== Targeted plasma metabolites and lipids in postmenopausal women without depressive symptoms ==

Fasting blood plasma was collected from postmenopausal women whose Beck Depression Inventory scores indicated no depressive symptoms. A targeted triple-quadrupole LC-MS panel covered phosphatidylcholines, sphingomyelins, lysophospholipids, amino acids, acylcarnitines, organic acids, nucleosides and oxidized fatty acids (eicosanoids and related oxylipins).

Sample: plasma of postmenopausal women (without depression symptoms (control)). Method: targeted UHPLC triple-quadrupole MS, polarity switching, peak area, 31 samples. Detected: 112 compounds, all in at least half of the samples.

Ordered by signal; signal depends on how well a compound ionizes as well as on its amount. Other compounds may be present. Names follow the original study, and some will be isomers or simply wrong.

PC 16:0_18:2; PC 18:0_18:2; PC 38:4; PC 20:4_16:0; PC 18:1_18:0; SM 18:1;O2/16:0; PC 38:6; PC 18:1_14:0; SM 34:2; SM 36:2;O2; PC 18:0_14:0; LPC 16:0; PC 16:0/14:0; SM 42:2;O2: found in 21 of 31; LPC 18:1; Leucine; LPC 18:0; PC 16:1_16:1; LPC O-16:0; Glutamine; Arachidonic acid; Glutathione; Lysine; Valine; Arginine; Phenylalanine; DHA; CAR 2:0; Alanine.
Lactic acid; Carnitine; Isoleucine; Tryptophan; Adenosine; Glutamic acid; Creatinine; Proline; Uric acid; SM 18:1;O2/24:0; Histidine; Tyrosine; Threonine; Creatine; CAR 3:0; CAR 4:0; Citrulline; CAR 10:0; Ornithine; CAR 16:0; Guanosine; Serine; Choline; TMAO; Taurine; LPC 17:1; Isocitric acid; 5-HETE; LPC 24:0.
CAR 12:0; CAR 5:0: found in 30 of 31; Glycine; CAR 14:0; 9,10-DiHOME; Methionine; ADMA; CAR 6:0; EPA; NAE 18:1; Uridine; Asparagine; 2-Aminobutyric acid; Aspartic acid; LPC 22:0; CAR 8:0; 13-HODE; Succinic acid; Kynurenine; Dimethylglycine; AMP; 12,13-DiHOME; 9-HODE; CAR 18:0; Hypoxanthine: found in 27 of 31; 2-Oxoglutaric acid; 13-KODE; 5-HEPE; 20-Carboxy-arachidonic acid: found in 30 of 31.
13-HpODE; 9-HpODE; Pantothenic acid; 11-HETE; 4-Hydroxyproline; 12-HETE; Fumaric acid: found in 30 of 31; Cysteine: found in 26 of 31; Cystine: found in 30 of 31; 5-KETE: found in 24 of 31; NAE 20:4; 9-KODE; 15-HETE; LTB4: found in 27 of 31; Malic acid: found in 25 of 31; 6-trans-LTB4: found in 25 of 31; 9-HETE: found in 22 of 31; 14,15-DHET; Glutathione disulfide: found in 28 of 31; 5,15-DiHETE: found in 28 of 31; 8-HETE: found in 26 of 31; Kynurenic acid: found in 28 of 31; 9-HOTrE: found in 28 of 31; 5,6-DHET: found in 28 of 31; 11,12-DHET: found in 30 of 31.

Phosphatidylcholines such as PC 16:0_18:2 and PC 18:0_18:2 give the largest peak areas, with sphingomyelin SM 18:1;O2/16:0 the largest non-PC signal, which fits their high abundance in plasma lipoproteins.